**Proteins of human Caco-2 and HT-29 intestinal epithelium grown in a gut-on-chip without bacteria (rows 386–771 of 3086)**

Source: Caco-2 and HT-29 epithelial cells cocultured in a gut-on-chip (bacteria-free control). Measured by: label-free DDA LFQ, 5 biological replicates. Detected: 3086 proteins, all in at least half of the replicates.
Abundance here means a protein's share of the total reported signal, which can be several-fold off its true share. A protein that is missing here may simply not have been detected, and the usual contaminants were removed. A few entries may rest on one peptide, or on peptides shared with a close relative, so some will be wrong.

| gene | description | amount (ppm) |
| --- | --- | --- |
| RPL7A | Large ribosomal subunit protein eL8 | 480 |
| VARS1 | Valine--tRNA ligase | 480 |
| ACSL3 | Fatty acid CoA ligase Acsl3 | 480 |
| HADHB | Trifunctional enzyme subunit beta, mitochondrial | 480 |
| LASP1 | LIM and SH3 domain protein 1 | 480 |
| RPS24 | Small ribosomal subunit protein eS24 | 480 |
| DHX15 | ATP-dependent RNA helicase DHX15 | 480 |
| APRT | Adenine phosphoribosyltransferase | 480 |
| PRDX4 | Peroxiredoxin-4 | 470 |
| TOMM40 | Mitochondrial import receptor subunit TOM40 homolog | 470 |
| RPL10 | Large ribosomal subunit protein uL16 | 470 |
| HNRNPAB | Heterogeneous nuclear ribonucleoprotein A/B | 470 |
| CYB5R3 | NADH-cytochrome b5 reductase 3 | 470 |
| ARCN1 | Coatomer subunit delta | 470 |
| CKAP4 | Cytoskeleton-associated protein 4 | 470 |
| GMPS | GMP synthase [glutamine-hydrolyzing] | 470 |
| SLC12A2 | Solute carrier family 12 member 2 | 470 |
| RPS16 | Small ribosomal subunit protein uS9 | 460 |
| AIFM1 | Apoptosis-inducing factor 1, mitochondrial | 460 |
| SRSF1 | Serine/arginine-rich splicing factor 1 | 460 |
| HSD17B12 | Very-long-chain 3-oxoacyl-CoA reductase | 460 |
| ARHGDIA | Rho GDP-dissociation inhibitor 1 | 460 |
| RPL21 | Large ribosomal subunit protein eL21 | 460 |
| RBMX | RNA-binding motif protein, X chromosome | 460 |
| SNRPD1 | Small nuclear ribonucleoprotein Sm D1 | 460 |
| PRPF19 | Pre-mRNA-processing factor 19 | 450 |
| ST13 | Hsc70-interacting protein | 450 |
| QARS1 | Glutamine--tRNA ligase | 450 |
| ATP2A2 | Sarcoplasmic/endoplasmic reticulum calcium ATPase 2 | 450 |
| NHERF1 | Na(+)/H(+) exchange regulatory cofactor NHE-RF1 | 450 |
| PSMB1 | Proteasome subunit beta type-1 | 450 |
| USP14 | Ubiquitin carboxyl-terminal hydrolase 14 | 450 |
| NARS1 | Asparagine--tRNA ligase, cytoplasmic | 450 |
| ALYREF | THO complex subunit 4 | 450 |
| CTTN | Src substrate cortactin | 440 |
| SLC2A3 | Solute carrier family 2, facilitated glucose transporter member 3 | 440 |
| CSTB | Cystatin-B | 440 |
| FKBP3 | Peptidyl-prolyl cis-trans isomerase FKBP3 | 440 |
| HMGB1 | High mobility group protein B1 | 440 |
| DLAT | Dihydrolipoyllysine-residue acetyltransferase component of pyruvate dehydrogenase complex, mitochondrial | 440 |
| GART | Trifunctional purine biosynthetic protein adenosine-3 | 440 |
| HSDL2 | Hydroxysteroid dehydrogenase-like protein 2 | 440 |
| NAP1L4 | Nucleosome assembly protein 1-like 4 | 440 |
| DBI | Acyl-CoA-binding protein | 430 |
| HNRNPUL2 | Heterogeneous nuclear ribonucleoprotein U-like protein 2 | 430 |
| LTA4H | Leukotriene A-4 hydrolase | 430 |
| GSTA2 | Glutathione S-transferase A2 | 430 |
| BTF3 | Transcription factor BTF3 | 430 |
| MARS1 | Methionine--tRNA ligase, cytoplasmic | 430 |
| CNDP2 | Cytosolic non-specific dipeptidase | 430 |
| DDX1 | ATP-dependent RNA helicase DDX1 | 430 |
| SRSF7 | Serine/arginine-rich splicing factor 7 | 430 |
| IARS2 | Isoleucine--tRNA ligase, mitochondrial | 430 |
| SLC2A1 | Solute carrier family 2, facilitated glucose transporter member 1 | 430 |
| TPT1 | Translationally-controlled tumor protein | 430 |
| RAB6A | Ras-related protein Rab-6A | 420 |
| VCL | Vinculin | 420 |
| RPS6 | Small ribosomal subunit protein eS6 | 420 |
| GLO1 | Lactoylglutathione lyase | 420 |
| HDLBP | Vigilin | 420 |
| VPS35 | Vacuolar protein sorting-associated protein 35 | 420 |
| PAK2 | Serine/threonine-protein kinase PAK 2 | 420 |
| OLA1 | Obg-like ATPase 1 | 420 |
| PSMC6 | 26S proteasome regulatory subunit 10B | 420 |
| FDPS | Farnesyl pyrophosphate synthase | 420 |
| PSMA5 | Proteasome subunit alpha type-5 | 420 |
| IGF2BP3 | Insulin-like growth factor 2 mRNA-binding protein 3 | 420 |
| MAPRE1 | Microtubule-associated protein RP/EB family member 1 | 420 |
| HADH | Hydroxyacyl-coenzyme A dehydrogenase, mitochondrial | 410 |
| PSME1 | Proteasome activator complex subunit 1 | 410 |
| LONP1 | Lon protease homolog, mitochondrial | 410 |
| NOP58 | Nucleolar protein 58 | 410 |
| BLVRB | Flavin reductase (NADPH) | 410 |
| CCAR1 | Cell division cycle and apoptosis regulator protein 1 | 410 |
| NOP56 | Nucleolar protein 56 | 410 |
| PSME2 | Proteasome activator complex subunit 2 | 410 |
| SEPTIN9 | Septin-9 | 410 |
| STOML2 | Stomatin-like protein 2, mitochondrial | 410 |
| ALDH1B1 | Aldehyde dehydrogenase X, mitochondrial | 410 |
| H2BC21 | Histone H2B type 2-E | 410 |
| ACY1 | Aminoacylase-1 | 400 |
| CBX3 | Chromobox protein homolog 3 | 400 |
| HINT1 | Adenosine 5'-monophosphoramidase HINT1 | 400 |
| MYH10 | Myosin-10 | 400 |
| DDX6 | Probable ATP-dependent RNA helicase DDX6 | 400 |
| RPS3A | Small ribosomal subunit protein eS1 | 400 |
| APOE | Apolipoprotein E | 400 |
| SAR1A | Small COPII coat GTPase SAR1A | 400 |
| RAB5C | Ras-related protein Rab-5C | 400 |
| RPL15 | Large ribosomal subunit protein eL15 | 400 |
| GSR | Glutathione reductase, mitochondrial | 400 |
| NIPSNAP1 | Protein NipSnap homolog 1 | 390 |
| TALDO1 | Transaldolase | 390 |
| RTN4 | Reticulon-4 | 390 |
| PSMA2 | Proteasome subunit alpha type-2 | 390 |
| FUS | RNA-binding protein FUS | 390 |
| RPL27A | Large ribosomal subunit protein uL15 | 390 |
| OTUB1 | Ubiquitin thioesterase OTUB1 | 390 |
| PCYOX1 | Prenylcysteine oxidase 1 | 390 |
| PDLIM1 | PDZ and LIM domain protein 1 | 390 |
| RPS12 | Small ribosomal subunit protein eS12 | 390 |
| ADH5 | Alcohol dehydrogenase class-3 | 390 |
| ARPC4 | Actin-related protein 2/3 complex subunit 4 | 390 |
| EIF6 | Eukaryotic translation initiation factor 6 | 390 |
| VAT1 | Synaptic vesicle membrane protein VAT-1 homolog | 390 |
| ACAD9 | Complex I assembly factor ACAD9, mitochondrial | 390 |
| PSMC5 | 26S proteasome regulatory subunit 8 | 390 |
| TUBB6 | Tubulin beta-6 chain | 390 |
| RPL24 | Large ribosomal subunit protein eL24 | 380 |
| MAT2A | S-adenosylmethionine synthase isoform type-2 | 380 |
| MTCH2 | Mitochondrial carrier homolog 2 | 380 |
| RCN1 | Reticulocalbin-1 | 380 |
| COPE | Coatomer subunit epsilon | 380 |
| ME1 | NADP-dependent malic enzyme | 380 |
| ELAVL1 | ELAV-like protein 1 | 380 |
| STT3A | Dolichyl-diphosphooligosaccharide--protein glycosyltransferase subunit STT3A | 380 |
| H2AZ2 | Histone H2A.V | 380 |
| PPP1CA | Serine/threonine-protein phosphatase PP1-alpha catalytic subunit | 370 |
| SUB1 | Activated RNA polymerase II transcriptional coactivator p15 | 370 |
| IDH2 | Isocitrate dehydrogenase [NADP], mitochondrial | 370 |
| ACTR3 | Actin-related protein 3 | 370 |
| TXNDC5 | Thioredoxin domain-containing protein 5 | 370 |
| SSRP1 | FACT complex subunit SSRP1 | 370 |
| APEH | Acylamino-acid-releasing enzyme | 370 |
| ATP5F1C | ATP synthase F(1) complex subunit gamma, mitochondrial | 370 |
| PSMD3 | 26S proteasome non-ATPase regulatory subunit 3 | 370 |
| GLRX3 | Glutaredoxin-3 | 370 |
| RAB2A | Ras-related protein Rab-2A | 370 |
| STRAP | Serine-threonine kinase receptor-associated protein | 370 |
| ESD | S-formylglutathione hydrolase | 370 |
| SUCLG2 | Succinate--CoA ligase [GDP-forming] subunit beta, mitochondrial | 370 |
| GPD2 | Glycerol-3-phosphate dehydrogenase, mitochondrial | 370 |
| RPL31 | Large ribosomal subunit protein eL31 | 370 |
| PDCD6IP | Programmed cell death 6-interacting protein | 370 |
| RPS20 | Small ribosomal subunit protein uS10 | 370 |
| UBE2N | Ubiquitin-conjugating enzyme E2 N | 360 |
| STAT1 | Signal transducer and activator of transcription 1-alpha/beta | 360 |
| ACADVL | Very long-chain specific acyl-CoA dehydrogenase, mitochondrial | 360 |
| RPL23A | Large ribosomal subunit protein uL23 | 360 |
| GNPDA1 | Glucosamine-6-phosphate deaminase 1 | 360 |
| HNRNPDL | Heterogeneous nuclear ribonucleoprotein D-like | 360 |
| CDH1 | Cadherin-1 | 360 |
| KHDRBS1 | KH domain-containing, RNA-binding, signal transduction-associated protein 1 | 360 |
| FEN1 | Flap endonuclease 1 | 360 |
| RPL22 | Large ribosomal subunit protein eL22 | 360 |
| HSP90AB2P | Putative heat shock protein HSP 90-beta 2 | 360 |
| ACSL5 | Long-chain-fatty-acid--CoA ligase 5 | 360 |
| LGALS4 | Galectin-4 | 350 |
| EIF5B | Eukaryotic translation initiation factor 5B | 350 |
| ACTR2 | Actin-related protein 2 | 350 |
| SRP14 | Signal recognition particle 14 kDa protein | 350 |
| EIF3L | Eukaryotic translation initiation factor 3 subunit L | 350 |
| RBBP4 | Histone-binding protein RBBP4 | 350 |
| PCK2 | Phosphoenolpyruvate carboxykinase [GTP], mitochondrial | 350 |
| HPRT1 | Hypoxanthine-guanine phosphoribosyltransferase | 350 |
| AGPS | Alkyldihydroxyacetonephosphate synthase, peroxisomal | 350 |
| IQGAP2 | Ras GTPase-activating-like protein IQGAP2 | 350 |
| SNRPD3 | Small nuclear ribonucleoprotein Sm D3 | 340 |
| TOP2A | DNA topoisomerase 2-alpha | 340 |
| CKAP5 | Cytoskeleton-associated protein 5 | 340 |
| DDX5 | Probable ATP-dependent RNA helicase DDX5 | 340 |
| GSTO1 | Glutathione S-transferase omega-1 | 340 |
| PSMD12 | 26S proteasome non-ATPase regulatory subunit 12 | 340 |
| PFKM | ATP-dependent 6-phosphofructokinase, muscle type | 340 |
| GSS | Glutathione synthetase | 340 |
| SDHA | Succinate dehydrogenase [ubiquinone] flavoprotein subunit, mitochondrial | 340 |
| ACACA | Acetyl-CoA carboxylase 1 | 340 |
| CSNK2A1 | Casein kinase II subunit alpha | 340 |
| HNRNPH3 | Heterogeneous nuclear ribonucleoprotein H3 | 330 |
| EIF4H | Eukaryotic translation initiation factor 4H | 330 |
| MGST3 | Glutathione S-transferase 3, mitochondrial | 330 |
| FARSA | Phenylalanine--tRNA ligase alpha subunit | 330 |
| PSMA1 | Proteasome subunit alpha type-1 | 330 |
| PNPO | Pyridoxine-5'-phosphate oxidase | 330 |
| H1-5 | Histone H1.5 | 330 |
| PSMD13 | 26S proteasome non-ATPase regulatory subunit 13 | 330 |
| RAB14 | Ras-related protein Rab-14 | 330 |
| ACAA1 | 3-ketoacyl-CoA thiolase, peroxisomal | 330 |
| CCAR2 | Cell cycle and apoptosis regulator protein 2 | 330 |
| OGDH | 2-oxoglutarate dehydrogenase complex component E1 | 330 |
| MYO1C | Unconventional myosin-Ic | 330 |
| RPS25 | Small ribosomal subunit protein eS25 | 320 |
| GSTK1 | Glutathione S-transferase kappa 1 | 320 |
| FARSB | Phenylalanine--tRNA ligase beta subunit | 320 |
| MYO18A | Unconventional myosin-XVIIIa | 320 |
| UGP2 | UTP--glucose-1-phosphate uridylyltransferase | 320 |
| SF3A1 | Splicing factor 3A subunit 1 | 320 |
| SORD | Sorbitol dehydrogenase | 320 |
| GLDC | Glycine dehydrogenase (decarboxylating), mitochondrial | 320 |
| NSUN2 | RNA cytosine C(5)-methyltransferase NSUN2 | 320 |
| PUF60 | Poly(U)-binding-splicing factor PUF60 | 320 |
| SRSF2 | Serine/arginine-rich splicing factor 2 | 320 |
| AP1B1 | AP-1 complex subunit beta-1 | 320 |
| PSMA6 | Proteasome subunit alpha type-6 | 310 |
| ERO1A | ERO1-like protein alpha | 310 |
| LMAN2 | Vesicular integral-membrane protein VIP36 | 310 |
| PSMC1 | 26S proteasome regulatory subunit 4 | 310 |
| LAP3 | Cytosol aminopeptidase | 310 |
| CAPZA1 | F-actin-capping protein subunit alpha-1 | 310 |
| GSN | Gelsolin | 310 |
| ATP6V1A | V-type proton ATPase catalytic subunit A | 310 |
| PRMT1 | Protein arginine N-methyltransferase 1 | 310 |
| ANXA11 | Annexin A11 | 310 |
| TXNRD1 | Thioredoxin reductase 1, cytoplasmic | 310 |
| PSMC2 | 26S proteasome regulatory subunit 7 | 310 |
| SUPT16H | FACT complex subunit SPT16 | 300 |
| SRSF9 | Serine/arginine-rich splicing factor 9 | 300 |
| RANBP2 | E3 SUMO-protein ligase RanBP2 | 300 |
| ETF1 | Eukaryotic peptide chain release factor subunit 1 | 300 |
| MAP4 | Microtubule-associated protein 4 | 300 |
| NQO1 | NAD(P)H dehydrogenase [quinone] 1 | 300 |
| DDAH1 | N(G),N(G)-dimethylarginine dimethylaminohydrolase 1 | 300 |
| PCNA | Proliferating cell nuclear antigen | 300 |
| SRSF3 | Serine/arginine-rich splicing factor 3 | 300 |
| CTNNB1 | Catenin beta-1 | 300 |
| CORO1B | Coronin-1B | 300 |
| RPL18 | Large ribosomal subunit protein eL18 | 300 |
| CMPK1 | UMP-CMP kinase | 300 |
| PPM1G | Protein phosphatase 1G | 300 |
| CACYBP | Calcyclin-binding protein | 300 |
| TTLL12 | Tubulin--tyrosine ligase-like protein 12 | 300 |
| DSG2 | Desmoglein-2 | 300 |
| API5 | Apoptosis inhibitor 5 | 290 |
| UPF1 | Regulator of nonsense transcripts 1 | 290 |
| PSMC4 | 26S proteasome regulatory subunit 6B | 290 |
| RPL14 | Large ribosomal subunit protein eL14 | 290 |
| PAFAH1B2 | Platelet-activating factor acetylhydrolase IB subunit alpha2 | 290 |
| CYCS | Cytochrome c | 290 |
| CHORDC1 | Cysteine and histidine-rich domain-containing protein 1 | 290 |
| APEX1 | DNA repair nuclease/redox regulator APEX1 | 290 |
| HEXB | Beta-hexosaminidase subunit beta | 290 |
| IPO9 | Importin-9 | 290 |
| SLC25A6 | ADP/ATP translocase 3 | 290 |
| GLB1 | Beta-galactosidase | 290 |
| EPHX1 | Epoxide hydrolase 1 | 290 |
| GTPBP4 | GTP-binding protein 4 | 280 |
| EML4 | Echinoderm microtubule-associated protein-like 4 | 280 |
| DHCR7 | 7-dehydrocholesterol reductase | 280 |
| DSTN | Destrin | 280 |
| EEA1 | Early endosome antigen 1 | 280 |
| PSMD5 | 26S proteasome non-ATPase regulatory subunit 5 | 280 |
| HDAC2 | Histone deacetylase 2 | 280 |
| RPS28 | Small ribosomal subunit protein eS28 | 280 |
| YBX1 | Y-box-binding protein 1 | 280 |
| CAST | Calpastatin | 280 |
| NUDT21 | Cleavage and polyadenylation specificity factor subunit 5 | 280 |
| TSN | Translin | 280 |
| BIN1 | Myc box-dependent-interacting protein 1 | 280 |
| PSMD7 | 26S proteasome non-ATPase regulatory subunit 7 | 280 |
| ACTL6A | Actin-like protein 6A | 280 |
| PSMB3 | Proteasome subunit beta type-3 | 280 |
| SSBP1 | Single-stranded DNA-binding protein, mitochondrial | 280 |
| FUBP1 | Far upstream element-binding protein 1 | 280 |
| COX4I1 | Cytochrome c oxidase subunit 4 isoform 1, mitochondrial | 280 |
| EIF4A3 | Eukaryotic initiation factor 4A-III | 270 |
| GALM | Galactose mutarotase | 270 |
| RPL19 | Large ribosomal subunit protein eL19 | 270 |
| EIF2S2 | Eukaryotic translation initiation factor 2 subunit 2 | 270 |
| KPNA2 | Importin subunit alpha-1 | 270 |
| SLC25A1 | Tricarboxylate transport protein, mitochondrial | 270 |
| NNT | NAD(P) transhydrogenase, mitochondrial | 270 |
| RSL1D1 | Ribosomal L1 domain-containing protein 1 | 270 |
| ECH1 | Delta(3,5)-Delta(2,4)-dienoyl-CoA isomerase, mitochondrial | 270 |
| YARS1 | Tyrosine--tRNA ligase, cytoplasmic | 270 |
| LSS | Lanosterol synthase | 270 |
| EHD1 | EH domain-containing protein 1 | 270 |
| EIF3J | Eukaryotic translation initiation factor 3 subunit J | 270 |
| ZMPSTE24 | CAAX prenyl protease 1 homolog | 270 |
| RNPEP | Aminopeptidase B | 270 |
| BCCIP | BRCA2 and CDKN1A-interacting protein | 270 |
| CAPZB | F-actin-capping protein subunit beta | 270 |
| EIF3C | Eukaryotic translation initiation factor 3 subunit C | 270 |
| SNRPA | U1 small nuclear ribonucleoprotein A | 260 |
| PREP | Prolyl endopeptidase | 260 |
| EIF2S3 | Eukaryotic translation initiation factor 2 subunit 3 | 260 |
| LARP1 | La-related protein 1 | 260 |
| DLD | Dihydrolipoyl dehydrogenase, mitochondrial | 260 |
| ATP5PD | ATP synthase peripheral stalk subunit d, mitochondrial | 260 |
| PCBD1 | Pterin-4-alpha-carbinolamine dehydratase | 260 |
| NSDHL | Sterol-4-alpha-carboxylate 3-dehydrogenase, decarboxylating | 260 |
| SAE1 | SUMO-activating enzyme subunit 1 | 260 |
| SARS1 | Serine--tRNA ligase, cytoplasmic | 260 |
| SFXN1 | Sideroflexin-1 | 260 |
| PSPH | Phosphoserine phosphatase | 260 |
| TNKS1BP1 | 182 kDa tankyrase-1-binding protein | 260 |
| AP2A2 | AP-2 complex subunit alpha-2 | 260 |
| PAFAH1B3 | Platelet-activating factor acetylhydrolase IB subunit alpha1 | 260 |
| PGM1 | Phosphoglucomutase-1 | 260 |
| PSPC1 | Paraspeckle component 1 | 260 |
| HIBADH | 3-hydroxyisobutyrate dehydrogenase, mitochondrial | 260 |
| ARHGAP1 | Rho GTPase-activating protein 1 | 260 |
| PDHA1 | Pyruvate dehydrogenase E1 component subunit alpha, somatic form, mitochondrial | 260 |
| SOD2 | Superoxide dismutase [Mn], mitochondrial | 260 |
| RPL5 | Large ribosomal subunit protein uL18 | 260 |
| SMC3 | Structural maintenance of chromosomes protein 3 | 260 |
| SH3BGRL3 | SH3 domain-binding glutamic acid-rich-like protein 3 | 250 |
| MPST | 3-mercaptopyruvate sulfurtransferase | 250 |
| MTAP | S-methyl-5'-thioadenosine phosphorylase | 250 |
| NUP93 | Nuclear pore complex protein Nup93 | 250 |
| SULT1A4 | Sulfotransferase 1A4 | 250 |
| GLS | Glutaminase kidney isoform, mitochondrial | 250 |
| AK2 | Adenylate kinase 2, mitochondrial | 250 |
| NDRG1 | Protein NDRG1 | 250 |
| RPS6KA3 | Ribosomal protein S6 kinase alpha-3 | 250 |
| PDCD5 | Programmed cell death protein 5 | 250 |
| UBE2L3 | Ubiquitin-conjugating enzyme E2 L3 | 250 |
| TMED10 | Transmembrane emp24 domain-containing protein 10 | 250 |
| ATP5MF | ATP synthase F(0) complex subunit f, mitochondrial | 250 |
| SERPINB6 | Serpin B6 | 250 |
| SEPTIN7 | Septin-7 | 250 |
| AIFM2 | Ferroptosis suppressor protein 1 | 250 |
| SMARCA5 | SWI/SNF-related matrix-associated actin-dependent regulator of chromatin subfamily A member 5 | 250 |
| RAD23B | UV excision repair protein RAD23 homolog B | 250 |
| FAU | Ubiquitin-like FUBI-ribosomal protein eS30 fusion protein | 250 |
| DDT | D-dopachrome decarboxylase | 250 |
| SUGT1 | Protein SGT1 homolog | 250 |
| COX5A | Cytochrome c oxidase subunit 5A, mitochondrial | 250 |
| TFAM | Transcription factor A, mitochondrial | 250 |
| ARF4 | ADP-ribosylation factor 4 | 250 |
| LMAN1 | Protein ERGIC-53 | 240 |
| RCN2 | Reticulocalbin-2 | 240 |
| SNX2 | Sorting nexin-2 | 240 |
| S100A11 | Protein S100-A11 | 240 |
| GALK1 | Galactokinase | 240 |
| TNPO1 | Transportin-1 | 240 |
| ATL3 | Atlastin-3 | 240 |
| NIBAN2 | Protein Niban 2 | 240 |
| MAPK1 | Mitogen-activated protein kinase 1 | 240 |
| EIF3F | Eukaryotic translation initiation factor 3 subunit F | 240 |
| NOMO3 | BOS complex subunit NOMO3 | 240 |
| EPCAM | Epithelial cell adhesion molecule | 240 |
| VAPB | Vesicle-associated membrane protein-associated protein B/C | 240 |
| MOGS | Mannosyl-oligosaccharide glucosidase | 240 |
| PSMD6 | 26S proteasome non-ATPase regulatory subunit 6 | 240 |
| ABCE1 | ATP-binding cassette sub-family E member 1 | 240 |
| UMPS | Uridine 5'-monophosphate synthase | 240 |
| SURF4 | Surfeit locus protein 4 | 240 |
| MYO1B | Unconventional myosin-Ib | 240 |
| PTGR1 | Prostaglandin reductase 1 | 240 |
| MKI67 | Proliferation marker protein Ki-67 | 240 |
| PKP3 | Plakophilin-3 | 240 |
| HUWE1 | E3 ubiquitin-protein ligase HUWE1 | 240 |
| PSMB4 | Proteasome subunit beta type-4 | 240 |
| ATAD3A | ATPase family AAA domain-containing protein 3A | 240 |
| NASP | Nuclear autoantigenic sperm protein | 240 |
| RPRD1B | Regulation of nuclear pre-mRNA domain-containing protein 1B | 240 |
| SAFB | Scaffold attachment factor B1 | 230 |
| ABCF1 | ATP-binding cassette sub-family F member 1 | 230 |
| SMC1A | Structural maintenance of chromosomes protein 1A | 230 |
| DECR1 | 2,4-dienoyl-CoA reductase [(3E)-enoyl-CoA-producing], mitochondrial | 230 |
| BUB3 | Mitotic checkpoint protein BUB3 | 230 |
| HK2 | Hexokinase-2 | 230 |
| PSME3 | Proteasome activator complex subunit 3 | 230 |
| CORO1C | Coronin-1C | 230 |
| TJP1 | Tight junction protein 1 | 230 |
| DIAPH1 | Protein diaphanous homolog 1 | 230 |
| DLST | Dihydrolipoyllysine-residue succinyltransferase component of 2-oxoglutarate dehydrogenase complex, mitochondrial | 230 |
| NCLN | BOS complex subunit NCLN | 230 |
| ATP5PB | ATP synthase peripheral stalk subunit b, mitochondrial | 230 |
| MYO6 | Unconventional myosin-VI | 230 |
| CARM1 | Histone-arginine methyltransferase CARM1 | 230 |
| PITRM1 | Presequence protease, mitochondrial | 230 |
| BZW2 | eIF5-mimic protein 1 | 230 |
| NUDC | Nuclear migration protein nudC | 230 |
| STAU1 | Double-stranded RNA-binding protein Staufen homolog 1 | 230 |
| EIF3M | Eukaryotic translation initiation factor 3 subunit M | 230 |
| SEC23A | Protein transport protein Sec23A | 230 |
| AIMP1 | Aminoacyl tRNA synthase complex-interacting multifunctional protein 1 | 230 |
| SPR | Sepiapterin reductase | 220 |
| SEC31A | Protein transport protein Sec31A | 220 |
| GFM1 | Elongation factor G, mitochondrial | 220 |
| FKBP1A | Peptidyl-prolyl cis-trans isomerase FKBP1A | 220 |
| SARS2 | Serine--tRNA ligase, mitochondrial | 220 |
| DDX18 | ATP-dependent RNA helicase DDX18 | 220 |
| SNRPE | Small nuclear ribonucleoprotein E | 220 |
| TST | Thiosulfate sulfurtransferase | 220 |
| RPA1 | Replication protein A 70 kDa DNA-binding subunit | 220 |
| NUTF2 | Nuclear transport factor 2 | 220 |
| EIF3E | Eukaryotic translation initiation factor 3 subunit E | 220 |
| TBCA | Tubulin-specific chaperone A | 220 |
| UBE2I | SUMO-conjugating enzyme UBC9 | 220 |
| SSR4 | Translocon-associated protein subunit delta | 220 |
| UGT1A6 | UDP-glucuronosyltransferase 1A6 | 220 |
| USP7 | Ubiquitin carboxyl-terminal hydrolase 7 | 220 |
| IDH3A | Isocitrate dehydrogenase [NAD] subunit alpha, mitochondrial | 220 |
| PDCD11 | Protein RRP5 homolog | 220 |